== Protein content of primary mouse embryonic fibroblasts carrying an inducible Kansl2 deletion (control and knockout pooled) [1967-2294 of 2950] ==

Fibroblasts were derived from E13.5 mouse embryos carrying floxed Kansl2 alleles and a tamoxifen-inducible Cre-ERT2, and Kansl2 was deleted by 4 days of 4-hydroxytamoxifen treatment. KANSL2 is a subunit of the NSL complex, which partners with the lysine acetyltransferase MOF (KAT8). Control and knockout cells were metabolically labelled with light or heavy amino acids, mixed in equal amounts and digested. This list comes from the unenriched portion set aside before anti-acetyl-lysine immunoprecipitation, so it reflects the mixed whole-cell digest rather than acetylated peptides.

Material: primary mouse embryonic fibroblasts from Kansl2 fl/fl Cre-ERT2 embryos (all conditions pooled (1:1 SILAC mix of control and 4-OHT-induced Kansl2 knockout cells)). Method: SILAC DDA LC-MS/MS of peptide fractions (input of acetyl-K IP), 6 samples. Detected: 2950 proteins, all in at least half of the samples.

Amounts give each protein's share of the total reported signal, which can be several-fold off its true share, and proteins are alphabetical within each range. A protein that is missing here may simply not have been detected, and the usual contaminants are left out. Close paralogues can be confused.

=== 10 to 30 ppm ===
• Abhd12 (Lysophosphatidylserine lipase ABHD12) [Q99LR1]
• Abraxas2 (BRISC complex subunit Abraxas 2) [Q3TCJ1]
• Ace (Angiotensin-converting enzyme) [P09470]
• Acsl4 (Long-chain-fatty-acid--CoA ligase 4) [Q9QUJ7]
• Actr1b (Beta-centractin) [Q8R5C5]
• Add1 (Alpha-adducin) [Q9QYC0]
• Akt1 (RAC-alpha serine/threonine-protein kinase) [P31750]
• Arfgap1 (ADP-ribosylation factor GTPase-activating protein 1) [Q9EPJ9]
• Atl2 (Atlastin-2) [Q6PA06]
• Atp6ap1 (V-type proton ATPase subunit S1) [Q9R1Q9]
• Atrx (Transcriptional regulator ATRX) [Q61687]
• Bcas2 (Pre-mRNA-splicing factor SPF27) [Q9D287]
• Bphl (Serine hydrolase BPHL) [Q8R164]
• Carm1 (Histone-arginine methyltransferase CARM1) [Q9WVG6]
• Casp3 (Caspase-3) [P70677]
• Ccdc127 (Coiled-coil domain-containing protein 127) [Q3TC33]
• Cdc5l (Cell division cycle 5-like protein) [Q6A068]
• Cdk5rap3 (CDK5 regulatory subunit-associated protein 3) [Q99LM2]
• Cers6 (Ceramide synthase 6) [Q8C172]
• Ckap5 (Cytoskeleton-associated protein 5) [A2AGT5]
• Copz2 (Coatomer subunit zeta-2) [Q9JHH9]
• Cotl1 (Coactosin-like protein) [Q9CQI6]
• Cst3 (Cystatin-C) [P21460]
• Ddx3y (ATP-dependent RNA helicase DDX3Y) [Q62095]
• Dhx29 (ATP-dependent RNA helicase DHX29) [Q6PGC1]
• Fam136a (Protein FAM136A) [Q9CR98]
• Fyco1 (FYVE and coiled-coil domain-containing protein 1) [Q8VDC1]
• G6pc3 (Glucose-6-phosphatase 3) [Q6NSQ9]
• Gar1 (H/ACA ribonucleoprotein complex subunit 1) [Q9CY66]
• Gja1 (Gap junction alpha-1 protein) [P23242]
• Gmppa (Mannose-1-phosphate guanylyltransferase regulatory subunit alpha) [Q922H4]
• Gpx4 (Phospholipid hydroperoxide glutathione peroxidase GPX4) [O70325]
• Hcfc1 (Host cell factor 1) [Q61191]
• Hdgfl2 (Hepatoma-derived growth factor-related protein 2) [Q3UMU9]
• Hmcn1 (Hemicentin-1) [D3YXG0]
• Hsdl2 (Hydroxysteroid dehydrogenase-like protein 2) [Q2TPA8]
• Ipo4 (Importin-4) [Q8VI75]
• Itga8 (Integrin alpha-8) [A2ARA8]
• Itpa (Inosine triphosphate pyrophosphatase) [Q9D892]
• Kif13a (Kinesin-like protein KIF13A) [Q9EQW7]
• Larp1 (La-related protein 1) [Q6ZQ58]
• Lsm14a (Protein LSM14 homolog A) [Q8K2F8]
• Luzp1 (Leucine zipper protein 1) [Q8R4U7]
• Mcu (Calcium uniporter protein, mitochondrial) [Q3UMR5]
• Mical2 ([F-actin]-monooxygenase MICAL2) [Q8BML1]
• Mki67 (Proliferation marker protein Ki-67) [E9PVX6]
• Mob4 (MOB-like protein phocein) [Q6PEB6]
• Mpst (3-mercaptopyruvate sulfurtransferase) [Q99J99]
• Naglu (Alpha-N-acetylglucosaminidase) [O88325]
• Ndrg1 (Protein NDRG1) [Q62433]
• Notch2 (Neurogenic locus notch homolog protein 2) [O35516]
• Nup214 (Nuclear pore complex protein Nup214) [Q80U93]
• Pid1 (PTB-containing, cubilin and LRP1-interacting protein) [Q3UBG2]
• Pitpnb (Phosphatidylinositol transfer protein beta isoform) [P53811]
• Pkd2 (Polycystin-2) [O35245]
• Plcd1 (1-phosphatidylinositol 4,5-bisphosphate phosphodiesterase delta-1) [Q8R3B1]
• Pmm2 (Phosphomannomutase 2) [Q9Z2M7]
• Ppp1r12c (Protein phosphatase 1 regulatory subunit 12C) [Q3UMT1]
• Ptges2 (Prostaglandin E synthase 2) [Q8BWM0]
• Pxn (Paxillin) [Q8VI36]
• Renbp (N-acylglucosamine 2-epimerase) [P82343]
• Rpf2 (Ribosome production factor 2 homolog) [Q9JJ80]
• Sec24b (SEC24 homolog B, COPII coat complex component) [Q80ZX0]
• Sel1l (Protein sel-1 homolog 1) [Q9Z2G6]
• Sf3b5 (Splicing factor 3B subunit 5) [Q923D4]
• Slc12a7 (Solute carrier family 12 member 7) [Q9WVL3]
• Smarce1 (SWI/SNF-related matrix-associated actin-dependent regulator of chromatin subfamily E member 1) [O54941]
• Snrpc (U1 small nuclear ribonucleoprotein C) [Q62241]
• Snx7 (Sorting nexin-7) [Q9CY18]
• Sumf2 (Inactive C-alpha-formylglycine-generating enzyme 2) [Q8BPG6]
• Tes (Testin) [P47226]
• Tmem126a (Transmembrane protein 126A) [Q9D8Y1]
• Tmem165 (Putative divalent cation/proton antiporter TMEM165) [P52875]
• Tpbg (Trophoblast glycoprotein) [Q9Z0L0]
• Tram1 (Translocating chain-associated membrane protein 1) [Q91V04]
• Vps52 (Vacuolar protein sorting-associated protein 52 homolog) [Q8C754]
• Zc3h15 (Zinc finger CCCH domain-containing protein 15) [Q3TIV5]
• Znf326 (DBIRD complex subunit ZNF326) [O88291]

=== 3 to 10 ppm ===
• Abat (4-aminobutyrate aminotransferase, mitochondrial) [P61922]
• Acox3 (Peroxisomal acyl-coenzyme A oxidase 3) [Q9EPL9]
• Actb (Actin, cytoplasmic 1) [P60710]
• Adamtsl3 (ADAMTS-like 3) [G3UXC7]
• Adgrl2 (Adhesion G protein-coupled receptor L2) [Q8JZZ7]
• Adprh (ADP-ribosylhydrolase ARH1) [P54923]
• Ago2 (Protein argonaute-2) [Q8CJG0]
• Angptl2 (Angiopoietin-related protein 2) [Q9R045]
• Ankfy1 (Rabankyrin-5) [Q810B6]
• Antxr2 (Anthrax toxin receptor 2) [Q6DFX2]
• Anxa8 (Annexin A8) [O35640]
• Arfgef2 (Brefeldin A-inhibited guanine nucleotide-exchange protein 2) [A2A5R2]
• Arhgef2 (Rho guanine nucleotide exchange factor 2) [Q60875]
• Arhgef7 (Rho guanine nucleotide exchange factor 7) [Q9ES28]
• Arih1 (E3 ubiquitin-protein ligase ARIH1) [Q9Z1K5]
• Armcx3 (Armadillo repeat-containing X-linked protein 3) [Q8BHS6]
• Arsa (Arylsulfatase A) [P50428]
• Atad2b (ATPase family, AAA domain containing 2B) [E9Q166]
• Atp11a (Phospholipid-transporting ATPase IH) [P98197]
• Atp6v0c (V-type proton ATPase 16 kDa proteolipid subunit c) [P63082]
• Atraid (All-trans retinoic acid-induced differentiation factor) [Q6PGD0]
• Baz1b (Tyrosine-protein kinase BAZ1B) [Q9Z277]
• Bcat1 (Branched-chain-amino-acid aminotransferase, cytosolic) [P24288]
• Bpnt1 (3'(2'),5'-bisphosphate nucleotidase 1) [Q9Z0S1]
• Brd1 (Bromodomain-containing protein 1) [G5E8P1]
• Calcoco1 (Calcium-binding and coiled-coil domain-containing protein 1) [Q8CGU1]
• Cavin3 (Caveolae-associated protein 3) [Q91VJ2]
• Cd47 (Leukocyte surface antigen CD47) [Q61735]
• Cdc16 (Cell division cycle protein 16 homolog) [Q8R349]
• Cdc23 (Cell division cycle protein 23 homolog) [Q8BGZ4]
• Cdkn2aip (CDKN2A-interacting protein) [Q8BI72]
• Cds2 (Phosphatidate cytidylyltransferase 2) [Q99L43]
• Celf2 (CUGBP Elav-like family member 2) [Q9Z0H4]
• Cers2 (Ceramide synthase 2) [Q924Z4]
• Cers5 (Ceramide synthase 5) [Q9D6K9]
• Chmp2a (Charged multivesicular body protein 2a) [Q9DB34]
• Ciapin1 (Anamorsin) [Q8WTY4]
• Cisd1 (CDGSH iron-sulfur domain-containing protein 1) [Q91WS0]
• Clasp1 (CLIP-associating protein 1) [E9Q6L0]
• Clip1 (CAP-Gly domain-containing linker protein 1) [Q922J3]
• Cln5 (Bis(monoacylglycero)phosphate synthase CLN5) [Q3UMW8]
• Cnpy3 (Protein canopy homolog 3) [Q9DAU1]
• Coa3 (Cytochrome c oxidase assembly factor 3 homolog, mitochondrial) [Q9D2R6]
• Col18a1 (Collagen alpha-1(XVIII) chain) [P39061]
• Col6a1 (Collagen alpha-1(VI) chain) [Q04857]
• Cops5 (COP9 signalosome complex subunit 5) [O35864]
• Cops7a (COP9 signalosome complex subunit 7a) [Q9CZ04]
• Cox17 (Cytochrome c oxidase copper chaperone) [P56394]
• Creld1 (Protein disulfide isomerase Creld1) [Q91XD7]
• Crim1 (Cysteine-rich motor neuron 1 protein) [Q9JLL0]
• Csf1 (Macrophage colony-stimulating factor 1) [D3Z090]
• Cul2 (Cullin-2) [Q9D4H8]
• Cyrib (CYFIP-related Rac1 interactor B) [Q921M7]
• Dctn5 (Dynactin subunit 5) [Q9QZB9]
• Ddi2 (Protein DDI1 homolog 2) [A2ADY9]
• Ddrgk1 (DDRGK domain-containing protein 1) [Q80WW9]
• Ddx42 (ATP-dependent RNA helicase DDX42) [Q810A7]
• Decr2 (Peroxisomal 2,4-dienoyl-CoA reductase [(3E)-enoyl-CoA-producing]) [Q9WV68]
• Degs1 (Sphingolipid delta(4)-desaturase DES1) [O09005]
• Dek (Protein DEK) [Q7TNV0]
• Dnaja3 (DnaJ homolog subfamily A member 3, mitochondrial) [Q99M87]
• Dnajb12 (DnaJ homolog subfamily B member 12) [Q9QYI4]
• Dnajb2 (DnaJ homolog subfamily B member 2) [Q9QYI5]
• Dusp3 (Dual specificity protein phosphatase 3) [Q9D7X3]
• Ece1 (Endothelin-converting enzyme 1) [Q4PZA2]
• Ehd4 (EH domain-containing protein 4) [Q9EQP2]
• Eif4g3 (Eukaryotic translation initiation factor 4 gamma 3) [Q80XI3]
• Emc3 (ER membrane protein complex subunit 3) [Q99KI3]
• Enpp5 (Ectonucleotide pyrophosphatase/phosphodiesterase family member 5) [Q9EQG7]
• Fads1 (Acyl-CoA (8-3)-desaturase) [Q920L1]
• Fam210a (Protein FAM210A) [Q8BGY7]
• Far1 (Fatty acyl-CoA reductase 1) [Q922J9]
• Fkbp8 (Peptidyl-prolyl cis-trans isomerase FKBP8) [O35465]
• Fst (Follistatin) [P47931]
• Fxr2 (RNA-binding protein FXR2) [Q9WVR4]
• Gale (UDP-glucose 4-epimerase) [Q8R059]
• Galk2 (N-acetylgalactosamine kinase) [Q68FH4]
• Galm (Galactose mutarotase) [Q8K157]
• Galnt1 (Polypeptide N-acetylgalactosaminyltransferase 1) [O08912]
• Gas6 (Growth arrest-specific protein 6) [Q61592]
• Gfm1 (Elongation factor G, mitochondrial) [Q8K0D5]
• Gmppb (Mannose-1-phosphate guanylyltransferase catalytic subunit beta) [Q8BTZ7]
• Gmpr2 (GMP reductase 2) [Q99L27]
• Golph3 (Golgi phosphoprotein 3) [Q9CRA5]
• Gtpbp4 (GTP-binding protein 4) [Q99ME9]
• Gys1 (Glycogen [starch] synthase, muscle) [Q9Z1E4]
• H2-K1/H2-D1 (H-2 class I histocompatibility antigen, K-B alpha chain) [P01901]
• Hnrnph3 (Heterogeneous nuclear ribonucleoprotein H3) [D3YWT1]
• Hook3 (Protein Hook homolog 3) [Q8BUK6]
• Htatip2 (Protein HTATIP2) [Q9Z2G9]
• Htra1 (Serine protease HTRA1) [Q9R118]
• Islr (Immunoglobulin superfamily containing leucine-rich repeat protein) [Q6GU68]
• Isoc2a (Isochorismatase domain-containing protein 2A) [P85094]
• Itpr1 (Inositol 1,4,5-trisphosphate-gated calcium channel ITPR1) [P11881]
• Kif1a (Kinesin-like protein KIF1A) [P33173]
• Lactb2 (Endoribonuclease LACTB2) [Q99KR3]
• Lamb2 (Laminin subunit beta-2) [Q61292]
• Larp4b (La-related protein 4B) [Q6A0A2]
• Las1l (Ribosomal biogenesis protein LAS1L) [A2BE28]
• Lemd2 (LEM domain-containing protein 2) [Q6DVA0]
• Lrrc47 (Leucine-rich repeat-containing protein 47) [Q505F5]
• Lsm4 (U6 snRNA-associated Sm-like protein LSm4) [Q9QXA5]
• Lsm6 (U6 snRNA-associated Sm-like protein LSm6) [P62313]
• Lyar (Cell growth-regulating nucleolar protein) [Q08288]
• Lypla1 (Acyl-protein thioesterase 1) [P97823]
• Map1a (Microtubule-associated protein 1A) [Q9QYR6]
• Map1s (Microtubule-associated protein 1S) [Q8C052]
• Mboat7 (Membrane-bound acylglycerophosphatidylinositol O-acyltransferase MBOAT7) [Q8CHK3]
• Mest (Mesoderm-specific transcript protein) [Q07646]
• Mical1 ([F-actin]-monooxygenase MICAL1) [Q8VDP3]
• Mmgt1 (ER membrane protein complex subunit 5) [Q8K273]
• Mmut (Methylmalonyl-CoA mutase, mitochondrial) [P16332]
• Mogs (Mannosyl-oligosaccharide glucosidase) [Q80UM7]
• Mrto4 (mRNA turnover protein 4 homolog) [Q9D0I8]
• Msrb3 (Methionine-R-sulfoxide reductase B3, mitochondrial) [Q8BU85]
• Mta2 (Metastasis-associated protein MTA2) [Q9R190]
• Mtnd5 (NADH-ubiquinone oxidoreductase chain 5) [P03921]
• Mtx1 (Metaxin-1) [P47802]
• Myo1e (Unconventional myosin-Ie) [E9Q634]
• Naa10 (N-alpha-acetyltransferase 10) [Q9QY36]
• Naa15 (N-alpha-acetyltransferase 15, NatA auxiliary subunit) [Q80UM3]
• Nampt (Nicotinamide phosphoribosyltransferase) [Q99KQ4]
• Nasp (Nuclear autoantigenic sperm protein) [Q99MD9]
• Nat10 (RNA cytidine acetyltransferase) [Q8K224]
• Nceh1 (Neutral cholesterol ester hydrolase 1) [Q8BLF1]
• Ncoa5 (Nuclear receptor coactivator 5) [Q91W39]
• Ncs1 (Neuronal calcium sensor 1) [Q8BNY6]
• Ndufaf2 (NADH dehydrogenase [ubiquinone] 1 alpha subcomplex assembly factor 2) [Q59J78]
• Ndufb1 (NADH dehydrogenase [ubiquinone] 1 beta subcomplex subunit 1) [P0DN34]
• Ndufb7 (NADH dehydrogenase [ubiquinone] 1 beta subcomplex subunit 7) [Q9CR61]
• Ndufv3 (NADH:ubiquinone oxidoreductase core subunit V3) [Q3U422]
• Nfs1 (Cysteine desulfurase) [Q9Z1J3]
• Nherf1 (Na(+)/H(+) exchange regulatory cofactor NHE-RF1) [P70441]
• Nif3l1 (NIF3-like protein 1) [Q9EQ80]
• Nipsnap1 (Protein NipSnap homolog 1) [O55125]
• Nipsnap3b (Protein NipSnap homolog 3B) [Q9CQE1]
• Nradd (Death domain-containing membrane protein NRADD) [Q8CJ26]
• Nrbp1 (Nuclear receptor-binding protein) [Q99J45]
• Nt5dc2 (5'-nucleotidase domain containing 2) [Q91X76]
• Nt5dc3 (5'-nucleotidase domain-containing protein 3) [Q3UHB1]
• Nub1 (NEDD8 ultimate buster 1) [P54729]
• Nup160 (Nuclear pore complex protein Nup160) [Q9Z0W3]
• Ogn (Mimecan) [Q62000]
• Ostm1 (Osteopetrosis-associated transmembrane protein 1) [Q8BGT0]
• Oxsr1 (Serine/threonine-protein kinase OSR1) [Q6P9R2]
• Pcbd2 (Pterin-4-alpha-carbinolamine dehydratase 2) [Q9CZL5]
• Pdlim2 (PDZ and LIM domain protein 2) [Q8R1G6]
• Pepd (Xaa-Pro dipeptidase) [Q11136]
• Pex19 (Peroxisomal biogenesis factor 19) [Q8VCI5]
• Pfas (Phosphoribosylformylglycinamidine synthase) [Q5SUR0]
• Pfdn1 (Prefoldin subunit 1) [Q9CWM4]
• Pfdn6 (Prefoldin subunit 6) [Q03958]
• Pgm3 (Phosphoacetylglucosamine mutase) [Q9CYR6]
• Phlda3 (Pleckstrin homology-like domain family A member 3) [Q9WV95]
• Pi4k2a (Phosphatidylinositol 4-kinase type 2-alpha) [Q2TBE6]
• Plpbp (Pyridoxal phosphate homeostasis protein) [Q9Z2Y8]
• Polr2e (DNA-directed RNA polymerases I, II, and III subunit RPABC1) [Q80UW8]
• Ppfia1 (Ppfia1 protein) [B2RXW8]
• Ppil1 (Peptidyl-prolyl cis-trans isomerase-like 1) [Q9D0W5]
• Ppm1g (Protein phosphatase 1G) [Q61074]
• Ppp1cc (Serine/threonine-protein phosphatase PP1-gamma catalytic subunit) [P63087]
• Ppp1r12b (Protein phosphatase 1 regulatory subunit 12B) [Q8BG95]
• Preb (Guanine nucleotide-exchange factor SEC12) [Q9WUQ2]
• Prpf4 (U4/U6 small nuclear ribonucleoprotein Prp4) [Q9DAW6]
• Psme3 (Proteasome activator complex subunit 3) [P61290]
• Ptpra (Receptor-type tyrosine-protein phosphatase alpha) [P18052]
• Ptprs (Receptor-type tyrosine-protein phosphatase S) [B0V2N1]
• Pycr3 (Pyrroline-5-carboxylate reductase 3) [Q9DCC4]
• Rab3gap2 (Rab3 GTPase-activating protein non-catalytic subunit) [Q8BMG7]
• Rab4a (Ras-related protein Rab-4A) [P56371]
• Rabgap1 (Rab GTPase-activating protein 1) [A2AWA9]
• Rae1 (mRNA export factor) [Q8C570]
• Rap2b/Rap2a (Ras-related protein Rap-2b) [P61226]
• Rbm15 (RNA-binding protein 15) [Q0VBL3]
• Romo1 (Reactive oxygen species modulator 1) [P60603]
• Rps6kb1/Rps6kb2 (Ribosomal protein S6 kinase beta-1) [Q8BSK8]
• Sart3 (Spliceosome associated factor 3, U4/U6 recycling protein) [Q9JLI8]
• Sbds (Ribosome maturation protein SBDS) [P70122]
• Scarb1 (Scavenger receptor class B member 1) [Q61009]
• Sdf2l1 (Stromal cell-derived factor 2-like protein 1) [Q9ESP1]
• Sdhc (Succinate dehydrogenase cytochrome b560 subunit, mitochondrial) [Q9CZB0]
• Serpinf1 (Pigment epithelium-derived factor) [P97298]
• Sh3kbp1 (SH3 domain-containing kinase-binding protein 1) [Q8R550]
• Sidt2 (SID1 transmembrane family member 2) [Q8CIF6]
• Skic8 (Superkiller complex protein 8) [Q9ERF3]
• Slc16a1 (Monocarboxylate transporter 1) [P53986]
• Slc1a5 (Neutral amino acid transporter B(0)) [P51912]
• Slc25a13 (Electrogenic aspartate/glutamate antiporter SLC25A13, mitochondrial) [Q9QXX4]
• Slc27a4 (Long-chain fatty acid transport protein 4) [Q91VE0]
• Slc6a8 (Sodium- and chloride-dependent creatine transporter 1) [Q8VBW1]
• Sltm (SAFB-like transcription modulator) [Q8CH25]
• Smarca4 (SWI/SNF-related matrix-associated actin-dependent regulator of chromatin subfamily A member 4) [Q3TKT4]
• Smarcc1 (SWI/SNF complex subunit SMARCC1) [P97496]
• Smc1a (Structural maintenance of chromosomes protein 1A) [Q9CU62]
• Smoc2 (SPARC-related modular calcium-binding protein 2) [Q8CD91]
• Snapin (SNARE-associated protein Snapin) [Q9Z266]
• Snrpe (Small nuclear ribonucleoprotein E) [P62305]
• Snw1 (SNW domain-containing protein 1) [Q9CSN1]
• Snx12 (Sorting nexin-12) [O70493]
• Snx18 (Sorting nexin-18) [Q91ZR2]
• Specc1 (Cytospin-B) [Q5SXY1]
• Specc1l (Cytospin-A) [Q2KN98]
• Sqle (Squalene monooxygenase) [P52019]
• Srp14 (Signal recognition particle 14 kDa protein) [P16254]
• Srsf11 (Serine and arginine-rich splicing factor 11) [Q3UIX4]
• Stk24 (Serine/threonine-protein kinase 24) [Q99KH8]
• Strn (Striatin) [O55106]
• Stx2 (Syntaxin-2) [Q00262]
• Stx4 (Syntaxin-4) [P70452]
• Stx5 (Syntaxin-5) [Q8K1E0]
• Sulf2 (Extracellular sulfatase Sulf-2) [Q8CFG0]
• Surf6 (Surfeit locus protein 6) [P70279]
• Syne1 (Nesprin-1) [Q6ZWR6]
• Tbc1d15 (TBC1 domain family member 15) [Q9CXF4]
• Tfam (Transcription factor A, mitochondrial) [P40630]
• Tgfb3 (Transforming growth factor beta-3 proprotein) [P17125]
• Tgoln1/Tgoln2 (Trans-Golgi network integral membrane protein 1) [Q62313]
• Thbs4 (Thrombospondin-4) [Q9Z1T2]
• Thop1 (Thimet oligopeptidase) [Q8C1A5]
• Tial1 (Nucleolysin TIAR) [P70318]
• Tiprl (TIP41-like protein) [Q8BH58]
• Tmem127 (Transmembrane protein 127) [Q8BGP5]
• Tmem256 (Transmembrane protein 256) [Q5F285]
• Tmem263 (Transmembrane protein 263) [Q9DAM7]
• Tmem30a (Cell cycle control protein 50A) [Q8VEK0]
• Tmem50a (Transmembrane protein 50A) [Q9CXL1]
• Tmem9b (Transmembrane protein 9B) [Q9JJR8]
• Tmlhe (Trimethyllysine dioxygenase, mitochondrial) [Q91ZE0]
• Tnpo2 (Transportin-2) [Q99LG2]
• Tomm20 (Mitochondrial import receptor subunit TOM20 homolog) [Q9DCC8]
• Tsfm (Elongation factor Ts, mitochondrial) [Q9CZR8]
• Tsg101 (Tumor susceptibility gene 101 protein) [Q61187]
• Tspo (Translocator protein) [P50637]
• Tubgcp3 (Gamma-tubulin complex component 3) [P58854]
• U2surp (U2 snRNP-associated SURP motif-containing protein) [Q6NV83]
• Uba5 (Ubiquitin-like modifier-activating enzyme 5) [Q8VE47]
• Ube2h (Ubiquitin-conjugating enzyme E2 H) [P62257]
• Ubfd1 (Ubiquitin domain-containing protein UBFD1) [Q78JW9]
• Uchl5 (Ubiquitin carboxyl-terminal hydrolase isozyme L5) [Q9WUP7]
• Ufd1 (Ubiquitin recognition factor in ER-associated degradation protein 1) [P70362]
• Unc5b (Netrin receptor UNC5B) [Q8K1S3]
• Uqcrh (Cytochrome b-c1 complex subunit 6, mitochondrial) [P99028]
• Urb1 (Nucleolar pre-ribosomal-associated protein 1) [Q571H0]
• Wasf2 (Actin-binding protein WASF2) [Q8BH43]
• Wbp11 (WW domain-binding protein 11) [Q923D5]
• Wdfy1 (WD repeat and FYVE domain-containing protein 1) [E9Q4P1]
• Wdr12 (Ribosome biogenesis protein WDR12) [Q9JJA4]
• Wdr18 (WD repeat-containing protein 18) [Q4VBE8]
• Xpot (Exportin-T) [Q9CRT8]
• Yme1l1 (ATP-dependent zinc metalloprotease YME1L1) [O88967]